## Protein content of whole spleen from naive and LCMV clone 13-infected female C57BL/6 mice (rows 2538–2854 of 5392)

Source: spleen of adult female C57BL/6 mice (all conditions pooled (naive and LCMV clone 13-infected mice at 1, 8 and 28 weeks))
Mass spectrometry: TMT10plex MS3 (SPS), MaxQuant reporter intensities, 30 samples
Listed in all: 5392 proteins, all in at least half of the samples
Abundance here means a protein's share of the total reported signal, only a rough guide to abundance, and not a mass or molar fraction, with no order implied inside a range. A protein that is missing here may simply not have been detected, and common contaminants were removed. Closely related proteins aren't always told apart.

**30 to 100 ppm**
Acsl4
Acy1
Adrm1
Akr1b8
Apoo
Arl1
Atp5me
Atp6v0a2
Bod1l
C5
Camk1
Ccdc88b
Cd2
Cd209b
Cd81
Cfap20
Clptm1l
Clybl
Cog2
Col18a1
Crlf3
Crot
Cst3
Cyth4
D8Ertd738e
Ddx24
Dennd3
Dgkz
Dip2b
Dmap1
Dock5
Dock7
Ecm1
Efl1
Ehbp1l1
Eloa
Emc2
Emc7
Enpp1
Ephx2
Erlin1
Exosc2
Exosc6
Faf2
Gabarapl2
Galm
Galnt2
Gatad2b
Ggps1
Gimap1
Gnl1
Gnl2
Gnpda2
Golga5
Gpd1
Hectd1
Helz2
Htatip2
Ifi30
Ifit3
Il4i1
Itga4
Itpr2
Kdm2a
Klc2
Klc4
Kmo
Lamb1
Lancl2
Lin7c
Lpcat3
Lrrc57
Ltbp1
Mat2b
Mbnl1/Mbnl2
Mecr
Mob2
Mon2
Mphosph10
Mpst
Mrpl37
Mta1
Mtor
Mtx1
Myg1
Ndufa6
Niban2
Npm3
Nudcd3
Nudt16
Ogn
Osgep
P01728 – Immunoglobulin lambda variable 2
Pakap
Pcif1
Pdpk1
Plcl2
Polb
Ppm1b
Ppm1f
Prkar2b
Pxk
Rab3gap1
Rap2b
Rbbp5
Rbm15
Rheb
Rnaseh2b
Rnf2
Rpa2
Sbno1
Scaf4
Selenof
Snx18
Snx27
Srgap2
Stam2
Tbl2
Tfip11
Tgfb1
Thumpd3
Timp3
Tm9sf4
Tmed5
Tmem30a
Toe1
Tp53bp1
Tpp1
Tsg101
Tsr1
Ttc1
Txnrd2
Ube2z
Vav2
Virma
Vps11
Vps36
Vps39
Vps45
Vrk3
Vtn
Wdr48
Xrn1
Yme1l1
Zc3hc1
Zfr

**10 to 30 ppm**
Aacs
Abhd14b
Abi3
Abracl
Abraxas2
Add2
Adgre1
Afm
Ahctf1
Amdhd2
Ankrd13a
Ap1s1
Ap2s1
Aspscr1
Atg2b
Bcas2
Bles03
Brcc3
Carm1
Ccdc124
Cd37
Cd79a
Cd84
Cdc16
Cdc23
Cdc40
Cdk5
Cdkn2aip
Cenpv
Cers2
Chmp2a
Cnpy4
Cryzl1
Csad
Cstf2
Cutc
Cyb5b
Cyp1b1
Cyp4f3
Dap3
Dbn1
Ddx41
Dhx30
Dhx8
Dlg1
Dnajb6
Dock1
Dus3l
Eef1e1
Elane
Emc3
Emc8
Epn1/Epn3
Exoc3
Exoc8
Fam114a2
Far1
Fblim1
Fcer2
Fcho2
Fgd3
Fn3krp
Ghitm
Golga2
Gphn
Gucy1a1
H2bc26/H2bu2/H2bc21
Haao
Hdhd2
Htra2
Icam2
Igf2r
Ilkap
Irak4
Irf5
Itih3
Kdm3b
Kif20b
Krr1
Krt7
Leo1
Lmod1
Lpcat2
Lrrc8c
Lztfl1
Mad2l1
Man2c1
Map1s
Map2k6
Marcksl1
Mcam
Mgst1
Mms19
Mov10
Mrpl19
Naa10
Ndufa5
Ndufa7
Ndufb4
Nherf2
Nipsnap3b
Nop9
Osbpl9
Oxr1
Pdhx
Pdk3
Pfkm
Pgm2l1
Pin4
Polr2e
Pon2
Ppic
Ppme1
Ppp2cb
Ppp2r5c
Ppp3cb
Ppt2
Prkg1
Ptgr1
Ptp4a2/Ptp4a1
Ptpn23
Pus7
Rab5a
Rabggta
Ralgps2
Rbbp9
Rbm27
Rfc4
Rnaseh2a
Rnaset2b/Rnaset2a
Rpl7l1
Rwdd1
Sbf1
Sdr39u1
Slc1a5
Slc25a1
Slc25a10
Slc25a13
Slc29a1
Slc39a7
Slc7a5
Sorbs3
Spg21
Srp9
Stx8
Syap1
Timm23
Tm9sf3
Tmem65
Tnfaip8l2
Tnks1bp1
Traf3ip3
Trappc4
Trim33
Trmt1l
Trp53i11
Tst
Tubb3
Txlna
Ube2v1
Ubfd1
Unc93b1
Usp25
Utp6
Vamp7
Vps13a
Vps25
Wdfy1
Wdr75
Zcchc8
Zfyve1